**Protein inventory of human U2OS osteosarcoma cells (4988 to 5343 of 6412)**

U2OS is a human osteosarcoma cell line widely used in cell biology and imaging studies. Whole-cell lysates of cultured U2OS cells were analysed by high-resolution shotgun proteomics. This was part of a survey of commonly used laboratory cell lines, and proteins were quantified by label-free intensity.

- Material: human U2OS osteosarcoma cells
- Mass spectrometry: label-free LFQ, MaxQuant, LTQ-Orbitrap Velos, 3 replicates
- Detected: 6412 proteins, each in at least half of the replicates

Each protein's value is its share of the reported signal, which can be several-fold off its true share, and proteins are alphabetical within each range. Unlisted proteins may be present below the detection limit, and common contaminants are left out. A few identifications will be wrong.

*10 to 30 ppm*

| Gene name | Name |
| --- | --- |
| ABCD1 | ATP-binding cassette sub-family D member 1 |
| ABHD12 | Lysophosphatidylserine lipase ABHD12 |
| ACADL | Long-chain specific acyl-CoA dehydrogenase, mitochondrial |
| ACSF3 | Malonate--CoA ligase ACSF3, mitochondrial |
| ACYP1 | Acylphosphatase-1 |
| ADAT1 | tRNA-specific adenosine deaminase 1 |
| ADNP2 | Activity-dependent neuroprotector homeobox protein 2 |
| AGO1 | Protein argonaute-1 |
| AGPAT4 | 1-acyl-sn-glycerol-3-phosphate acyltransferase delta |
| AKAP17A | A-kinase anchor protein 17A |
| ALKBH2 | DNA oxidative demethylase ALKBH2 |
| ALKBH6 | Probable RNA/DNA demethylase ALKBH6 |
| AMBRA1 | Activating molecule in BECN1-regulated autophagy protein 1 |
| AMMECR1 | Nuclear protein AMMECR1 |
| ANKRD44 | Serine/threonine-protein phosphatase 6 regulatory ankyrin repeat subunit B |
| ANKZF1 | tRNA endonuclease ANKZF1 |
| AP5M1 | AP-5 complex subunit mu-1 |
| ARAF | Serine/threonine-protein kinase A-Raf |
| ARGLU1 | Arginine and glutamate-rich protein 1 |
| ARHGAP10 | Rho GTPase-activating protein 10 |
| ARHGAP18 | Rho GTPase-activating protein 18 |
| ARHGAP45 | Rho GTPase-activating protein 45 |
| ARHGEF11 | Rho guanine nucleotide exchange factor 11 |
| ARK2N | Protein ARK2N |
| ARL6IP1 | ADP-ribosylation factor-like protein 6-interacting protein 1 |
| ARMH3 | Armadillo-like helical domain-containing protein 3 |
| ARNT | Aryl hydrocarbon receptor nuclear translocator |
| ASPM | Abnormal spindle-like microcephaly-associated protein |
| B4GALT1 | Beta-1,4-galactosyltransferase 1 |
| BCL9 | B-cell CLL/lymphoma 9 protein |
| BCL9L | B-cell CLL/lymphoma 9-like protein |
| BCOR | BCL-6 corepressor |
| BICD1 | Protein bicaudal D homolog 1 |
| BIRC5 | Baculoviral IAP repeat-containing protein 5 |
| BMP2K | BMP-2-inducible protein kinase |
| BNIP2 | BCL2/adenovirus E1B 19 kDa protein-interacting protein 2 |
| BOLA1 | BolA-like protein 1 |
| BRCA1 | Breast cancer type 1 susceptibility protein |
| BRMS1L | Breast cancer metastasis-suppressor 1-like protein |
| BSDC1 | BSD domain-containing protein 1 |
| C1orf52 | UPF0690 protein C1orf52 |
| C6orf89 | Bombesin receptor-activated protein C6orf89 |
| CARD10 | Caspase recruitment domain-containing protein 10 |
| CASC3 | Protein CASC3 |
| CASKIN2 | Caskin-2 |
| CCDC88C | Protein Daple |
| CCN1 | CCN family member 1 |
| CD276 | CD276 antigen |
| CDCA7L | Cell division cycle-associated 7-like protein |
| CDK4 | Cyclin-dependent kinase 4 |
| CDR2 | Cerebellar degeneration-related protein 2 |
| CENPC | Centromere protein C |
| CEP78 | Centrosomal protein of 78 kDa |
| CERCAM | Inactive glycosyltransferase 25 family member 3 |
| CETN3 | Centrin-3 |
| CHEK2 | Serine/threonine-protein kinase Chk2 |
| CLCN6 | H(+)/Cl(-) exchange transporter 6 |
| CLIP2 | CAP-Gly domain-containing linker protein 2 |
| CNOT11 | CCR4-NOT transcription complex subunit 11 |
| COMMD1 | COMM domain-containing protein 1 |
| CRBN | Protein cereblon |
| CRIPT | Cysteine-rich PDZ-binding protein |
| CRYL1 | Lambda-crystallin homolog |
| DCUN1D3 | DCN1-like protein 3 |
| DLG5 | Disks large homolog 5 |
| DMXL1 | DmX-like protein 1 |
| DNAAF2 | Protein kintoun |
| DNAJC17 | DnaJ homolog subfamily C member 17 |
| DOCK9 | Dedicator of cytokinesis protein 9 |
| DROSHA | Ribonuclease 3 |
| DYNLT1 | Dynein light chain Tctex-type 1 |
| DYRK1A | Dual specificity tyrosine-phosphorylation-regulated kinase 1A |
| EEF2K | Eukaryotic elongation factor 2 kinase |
| EHHADH | Peroxisomal bifunctional enzyme |
| EHMT1 | Histone-lysine N-methyltransferase EHMT1 |
| ELFN1 | Protein ELFN1 |
| ELP5 | Elongator complex protein 5 |
| ELP6 | Elongator complex protein 6 |
| ENTPD6 | Ectonucleoside triphosphate diphosphohydrolase 6 |
| EPC2 | Enhancer of polycomb homolog 2 |
| ERAL1 | GTPase Era, mitochondrial |
| ERMP1 | Endoplasmic reticulum metallopeptidase 1 |
| FARS2 | Phenylalanine--tRNA ligase, mitochondrial |
| FMR1 | Fragile X messenger ribonucleoprotein 1 |
| FOXRED1 | FAD-dependent oxidoreductase domain-containing protein 1 |
| FRA10AC1 | Protein FRA10AC1 |
| FRMD8 | FERM domain-containing protein 8 |
| GALK2 | N-acetylgalactosamine kinase |
| GAS2 | Growth arrest-specific protein 2 |
| GATC | Glutamyl-tRNA(Gln) amidotransferase subunit C, mitochondrial |
| GBA2 | Non-lysosomal glucosylceramidase |
| GCAT | 2-amino-3-ketobutyrate coenzyme A ligase, mitochondrial |
| GIGYF1 | GRB10-interacting GYF protein 1 |
| GPAT3 | Glycerol-3-phosphate acyltransferase 3 |
| GPATCH11 | G patch domain-containing protein 11 |
| GPR89A/GPR89B | Golgi pH regulator A |
| GRAMD4 | GRAM domain-containing protein 4 |
| GRK3 | G protein-coupled receptor kinase 3 |
| GSTCD | Glutathione S-transferase C-terminal domain-containing protein |
| GSTT2 | Glutathione S-transferase theta-2 |
| HAUS2 | HAUS augmin-like complex subunit 2 |
| HINT3 | Adenosine 5'-monophosphoramidase HINT3 |
| HMGN1 | Non-histone chromosomal protein HMG-14 |
| HNMT | Histamine N-methyltransferase |
| HOMER2 | Homer protein homolog 2 |
| HOMER3 | Homer protein homolog 3 |
| HS2ST1 | Heparan sulfate 2-O-sulfotransferase 1 |
| HYCC1 | Hyccin |
| INPP4A | Inositol polyphosphate-4-phosphatase type I A |
| ITFG1 | T-cell immunomodulatory protein |
| ITGA11 | Integrin alpha-11 |
| ITGA6 | Integrin alpha-6 |
| JADE3 | Protein Jade-3 |
| JAK1 | Tyrosine-protein kinase JAK1 |
| KANK2 | KN motif and ankyrin repeat domain-containing protein 2 |
| KANSL3 | KAT8 regulatory NSL complex subunit 3 |
| KCTD10 | BTB/POZ domain-containing adapter for CUL3-mediated RhoA degradation protein 3 |
| KCTD5 | BTB/POZ domain-containing protein KCTD5 |
| KIAA0415 | KIAA0415 gene product |
| KIF7 | Kinesin-like protein KIF7 |
| KIRREL1 | Kin of IRRE-like protein 1 |
| KLHL11 | Kelch-like protein 11 |
| KLHL7 | Kelch-like protein 7 |
| KMT2B | Histone-lysine N-methyltransferase 2B |
| LATS1 | Serine/threonine-protein kinase LATS1 |
| LDLRAP1 | Low density lipoprotein receptor adapter protein 1 |
| LIMD1 | LIM domain-containing protein 1 |
| LPIN2 | Phosphatidate phosphatase LPIN2 |
| LRATD2 | Protein LRATD2 |
| LRCH4 | Leucine-rich repeat and calponin homology domain-containing protein 4 |
| MALT1 | Mucosa-associated lymphoid tissue lymphoma translocation protein 1 |
| MARCHF6 | E3 ubiquitin-protein ligase MARCHF6 |
| MCRS1 | Microspherule protein 1 |
| MCUR1 | Mitochondrial calcium uniporter regulator 1 |
| MEA1 | Male-enhanced antigen 1 |
| MEAF6 | Chromatin modification-related protein MEAF6 |
| MFGE8 | Lactadherin |
| MGST1 | Microsomal glutathione S-transferase 1 |
| MGST2 | Microsomal glutathione S-transferase 2 |
| MIDEAS | Mitotic deacetylase-associated SANT domain protein |
| MITD1 | MIT domain-containing protein 1 |
| MMGT1 | ER membrane protein complex subunit 5 |
| MMP2 | 72 kDa type IV collagenase |
| MRM3 | rRNA methyltransferase 3, mitochondrial |
| MRPS11 | Small ribosomal subunit protein uS11m |
| MTA3 | Metastasis-associated protein MTA3 |
| MXRA7 | Matrix-remodeling-associated protein 7 |
| NADSYN1 | Glutamine-dependent NAD(+) synthetase |
| NAF1 | H/ACA ribonucleoprotein complex non-core subunit NAF1 |
| NAXD | ATP-dependent (S)-NAD(P)H-hydrate dehydratase |
| NEO1 | Neogenin |
| NFX1 | Transcriptional repressor NF-X1 |
| NIN | Ninein |
| NOTCH2 | Neurogenic locus notch homolog protein 2 |
| NPR2 | Atrial natriuretic peptide receptor 2 |
| NR3C1 | Glucocorticoid receptor |
| NRM | Nurim |
| NSA2 | Ribosome biogenesis protein NSA2 homolog |
| NTHL1 | Endonuclease III-like protein 1 |
| NUB1 | NEDD8 ultimate buster 1 |
| OSBPL1A | Oxysterol-binding protein-related protein 1 |
| P3H3 | Prolyl 3-hydroxylase 3 |
| PACSIN1 | Protein kinase C and casein kinase substrate in neurons protein 1 |
| PANK3 | Pantothenate kinase 3 |
| PARL | Presenilin-associated rhomboid-like protein, mitochondrial |
| PAXX | Protein PAXX |
| PDE2A | cGMP-dependent 3',5'-cyclic phosphodiesterase |
| PDLIM3 | PDZ and LIM domain protein 3 |
| PEX16 | Peroxisomal membrane protein PEX16 |
| PGM5 | Phosphoglucomutase-like protein 5 |
| PHAF1 | Phagosome assembly factor 1 |
| PHF2 | Lysine-specific demethylase PHF2 |
| PHKA1 | Phosphorylase b kinase regulatory subunit alpha, skeletal muscle isoform |
| PIGG | GPI ethanolamine phosphate transferase 2, catalytic subunit |
| PIK3R1 | Phosphatidylinositol 3-kinase regulatory subunit alpha |
| PIP4P1 | Type 1 phosphatidylinositol 4,5-bisphosphate 4-phosphatase |
| PKP4 | Plakophilin-4 |
| PML-RAR | PML-RAR protein |
| PNKD | Probable thioesterase PNKD |
| PNPLA2 | Patatin-like phospholipase domain-containing protein 2 |
| PPOX | Protoporphyrinogen oxidase |
| PPP1R3D | Protein phosphatase 1 regulatory subunit 3D |
| PRAF2 | PRA1 family protein 2 |
| PRCC | Proline-rich protein PRCC |
| PROCR | Endothelial protein C receptor |
| PTPMT1 | Phosphatidylglycerophosphatase and protein-tyrosine phosphatase 1 |
| PTPN13 | Tyrosine-protein phosphatase non-receptor type 13 |
| PTPRG | Receptor-type tyrosine-protein phosphatase gamma |
| PTPRK | Receptor-type tyrosine-protein phosphatase kappa |
| PTRH1 | Peptidyl-tRNA hydrolase |
| Q6ZSR9 | Uncharacterized protein FLJ45252 |
| RAB24 | Ras-related protein Rab-24 |
| RAB5A | Ras-related protein Rab-5A |
| RABGAP1L | Rab GTPase-activating protein 1-like |
| RAD54L2 | Helicase ARIP4 |
| RALGPS2 | Ras-specific guanine nucleotide-releasing factor RalGPS2 |
| RAP1GAP | Rap1 GTPase-activating protein 1 |
| RAP2C | Ras-related protein Rap-2c |
| RBKS | Ribokinase |
| RDH14 | Retinol dehydrogenase 14 |
| RHBDF2 | Inactive rhomboid protein 2 |
| RINT1 | RAD50-interacting protein 1 |
| RIPK2 | Receptor-interacting serine/threonine-protein kinase 2 |
| RNASET2 | Ribonuclease T2 |
| RNPC3 | RNA-binding region-containing protein 3 |
| ROMO1 | Reactive oxygen species modulator 1 |
| SARDH | Sarcosine dehydrogenase, mitochondrial |
| SCAI | Protein SCAI |
| SEC14L2 | Putative uncharacterized protein SEC14L2 |
| SELENON | Selenoprotein N |
| SELENOS | Selenoprotein S |
| SERINC3 | Serine incorporator 3 |
| SETMAR | Histone-lysine N-methyltransferase SETMAR |
| SFXN2 | Sideroflexin-2 |
| SH3D19 | SH3 domain-containing protein 19 |
| SHPK | Sedoheptulokinase |
| SIRT2 | NAD-dependent protein deacetylase sirtuin-2 |
| SIRT3 | NAD-dependent protein deacetylase sirtuin-3, mitochondrial |
| SLC35F2 | Solute carrier family 35 member F2 |
| SLC9A6 | Sodium/hydrogen exchanger 6 |
| SMC6 | Structural maintenance of chromosomes protein 6 |
| SNX15 | Sorting nexin-15 |
| SNX21 | Sorting nexin-21 |
| SRXN1 | Sulfiredoxin-1 |
| STAT5B | Signal transducer and activator of transcription 5B |
| SURF2 | Surfeit locus protein 2 |
| SYNJ1 | Synaptojanin-1 |
| TAF5 | Transcription initiation factor TFIID subunit 5 |
| TAF5L | TAF5-like RNA polymerase II p300/CBP-associated factor-associated factor 65 kDa subunit 5L |
| TANC2 | Protein TANC2 |
| TAP2 | Antigen peptide transporter 2 |
| TMEM161B | Transmembrane protein 161B |
| TMEM165 | Putative divalent cation/proton antiporter TMEM165 |
| TMEM205 | Transmembrane protein 205 |
| TMEM209 | Transmembrane protein 209 |
| TMEM223 | Transmembrane protein 223 |
| TMEM230 | Transmembrane protein 230 |
| TOE1 | Target of EGR1 protein 1 |
| TOR3A | Torsin-3A |
| TPST1 | Protein-tyrosine sulfotransferase 1 |
| TPST2 | Protein-tyrosine sulfotransferase 2 |
| TRABD | TraB domain-containing protein |
| TRAF6 | TNF receptor-associated factor 6 |
| TRIM24 | Transcription intermediary factor 1-alpha |
| TRIM27 | Zinc finger protein RFP |
| TRPC4AP | Short transient receptor potential channel 4-associated protein |
| UBAC1 | Ubiquitin-associated domain-containing protein 1 |
| UBE2B | Ubiquitin-conjugating enzyme E2 B |
| UBTD1 | Ubiquitin domain-containing protein 1 |
| UCKL1 | Uridine-cytidine kinase-like 1 |
| UHRF2 | E3 ubiquitin-protein ligase UHRF2 |
| ULK3 | Serine/threonine-protein kinase ULK3 |
| UNC93B1 | Protein unc-93 homolog B1 |
| UPRT | Uracil phosphoribosyltransferase homolog |
| VAMP8 | Vesicle-associated membrane protein 8 |
| VEZT | Vezatin |
| VPS26C | Vacuolar protein sorting-associated protein 26C |
| VPS51 | Vacuolar protein sorting-associated protein 51 homolog |
| WAC | WW domain-containing adapter protein with coiled-coil |
| WDR45 | WD repeat domain phosphoinositide-interacting protein 4 |
| WDR47 | WD repeat-containing protein 47 |
| WEE1 | Wee1-like protein kinase |
| WRN | Bifunctional 3'-5' exonuclease/ATP-dependent helicase WRN |
| YIPF3 | Protein YIPF3 |
| YY1 | Transcriptional repressor protein YY1 |
| ZBTB7B | Zinc finger and BTB domain-containing protein 7B |
| ZC3H13 | Zinc finger CCCH domain-containing protein 13 |
| ZC3HAV1L | Zinc finger CCCH-type antiviral protein 1-like |
| ZDHHC6 | Palmitoyltransferase ZDHHC6 |
| ZER1 | Protein zer-1 homolog |
| ZNF644 | Zinc finger protein 644 |
| ZNF830 | Zinc finger protein 830 |

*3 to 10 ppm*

| Gene name | Description |
| --- | --- |
| ACOT8 | Acyl-coenzyme A thioesterase 8 |
| AGAP3 | Arf-GAP with GTPase, ANK repeat and PH domain-containing protein 3 |
| AGPAT3 | 1-acyl-sn-glycerol-3-phosphate acyltransferase gamma |
| ALDH5A1 | Succinate-semialdehyde dehydrogenase, mitochondrial |
| APLP2 | Amyloid beta precursor like protein 2 |
| ARHGEF28 | Rho guanine nucleotide exchange factor 28 |
| B4DRA4 | Protein CUSTOS |
| BRD1 | Bromodomain-containing protein 1 |
| CAAP1 | Caspase activity and apoptosis inhibitor 1 |
| CCNYL1 | Cyclin-Y-like protein 1 |
| CD55 | Complement decay-accelerating factor |
| CDKN1B | Cyclin-dependent kinase inhibitor 1B |
| CEP170B | Centrosomal protein of 170 kDa protein B |
| CEP250 | Centrosome-associated protein CEP250 |
| CHCHD4 | Mitochondrial intermembrane space import and assembly protein 40 |
| COQ8A | Atypical kinase COQ8A, mitochondrial |
| CREG1 | Protein CREG1 |
| CXXC1 | CXXC-type zinc finger protein 1 |
| CYHR1 | Cysteine and histidine-rich protein 1 |
| DBF4 | Protein DBF4 homolog A |
| DMXL2 | DmX-like protein 2 |
| DNAJC19 | Mitochondrial import inner membrane translocase subunit TIM14 |
| EIF1AD | Probable RNA-binding protein EIF1AD |
| ELL | RNA polymerase II elongation factor ELL |
| EMC10 | ER membrane protein complex subunit 10 |
| FANCG | Fanconi anemia group G protein |
| FBXO9 | F-box only protein 9 |
| FERMT1 | Fermitin family homolog 1 |
| GRK6 | G protein-coupled receptor kinase 6 |
| GTSF1 | Gametocyte-specific factor 1 |
| HACD2 | Very-long-chain (3R)-3-hydroxyacyl-CoA dehydratase 2 |
| HMG20B | SWI/SNF-related matrix-associated actin-dependent regulator of chromatin subfamily E member 1-related |
| IRAK4 | Interleukin-1 receptor-associated kinase 4 |
| KCTD3 | BTB/POZ domain-containing protein KCTD3 |
| KLHDC3 | Kelch domain-containing protein 3 |
| LPCAT4 | Lysophospholipid acyltransferase LPCAT4 |
| LPGAT1 | Acyl-CoA:lysophosphatidylglycerol acyltransferase 1 |
| LRCH1 | Leucine-rich repeat and calponin homology domain-containing protein 1 |
| LRP6 | Low-density lipoprotein receptor-related protein 6 |
| LRRC42 | Leucine-rich repeat-containing protein 42 |
| MED28 | Mediator of RNA polymerase II transcription subunit 28 |
| MGAT4B | Alpha-1,3-mannosyl-glycoprotein 4-beta-N-acetylglucosaminyltransferase B |
| MIS18BP1 | Mis18-binding protein 1 |
| MRPL18 | Large ribosomal subunit protein uL18m |
| MRPS18C | Small ribosomal subunit protein bS18m |
| MRRF | Ribosome-recycling factor, mitochondrial |
| MTFR1 | Mitochondrial fission regulator 1 |
| MTUS1 | Microtubule-associated tumor suppressor 1 |
| NAGA | Alpha-N-acetylgalactosaminidase |
| NAT14 | Probable N-acetyltransferase 14 |
| NCOR1 | Nuclear receptor corepressor 1 |
| NME6 | Nucleoside diphosphate kinase 6 |
| ORC1 | Origin recognition complex subunit 1 |
| OTULINL | Inactive ubiquitin thioesterase OTULINL |
| PAAF1 | Proteasomal ATPase-associated factor 1 |
| PHF23 | PHD finger protein 23 |
| PIAS4 | E3 SUMO-protein ligase PIAS4 |
| PLD2 | Phospholipase D2 |
| PLXND1 | Plexin-D1 |
| PPP1R37 | Protein phosphatase 1 regulatory subunit 37 |
| PTAR1 | Protein prenyltransferase alpha subunit repeat-containing protein 1 |
| QSOX1 | Sulfhydryl oxidase 1 |
| RAVER2 | Ribonucleoprotein PTB-binding 2 |
| RBL2 | Retinoblastoma-like protein 2 |
| RBMX2 | RNA-binding motif protein, X-linked 2 |
| RCHY1 | RING finger and CHY zinc finger domain-containing protein 1 |
| RGL2 | Ral guanine nucleotide dissociation stimulator-like 2 |
| RNF216 | E3 ubiquitin-protein ligase RNF216 |
| RPS6KA5 | Ribosomal protein S6 kinase alpha-5 |
| RTKN | Rhotekin |
| SCAMP4 | Secretory carrier-associated membrane protein 4 |
| SKP2 | S-phase kinase-associated protein 2 |
| SLC25A15 | Mitochondrial ornithine transporter 1 |
| SLC30A9 | Proton-coupled zinc antiporter SLC30A9, mitochondrial |
| SMG9 | Nonsense-mediated mRNA decay factor SMG9 |
| STX10 | Syntaxin-10 |
| TAF6L | TAF6-like RNA polymerase II p300/CBP-associated factor-associated factor 65 kDa subunit 6L |
| TGIF2LX/TGIF2LY | Homeobox protein TGIF2LX |
| TLK2 | Serine/threonine-protein kinase tousled-like 2 |
| UNC13B | Protein unc-13 homolog B |
| VANGL2 | Vang-like protein 2 |
| WASF1 | Actin-binding protein WASF1 |
| WASHC3 | WASH complex subunit 3 |
| ZDHHC13 | Palmitoyltransferase ZDHHC13 |